Title: MAN2B1 (Lysosomal alpha-mannosidase), Felis catus [O46432]

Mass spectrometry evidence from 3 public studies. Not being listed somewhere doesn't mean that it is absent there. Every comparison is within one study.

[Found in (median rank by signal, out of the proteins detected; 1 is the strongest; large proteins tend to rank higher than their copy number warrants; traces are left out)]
- renal cortex: #540 of 2600 (1 study)
- renal medulla: #850 of 2400 (1 study)
- connective tissue: #1200 of 1800 (1 study)
- oocytes: #1600 of 3200 (1 study)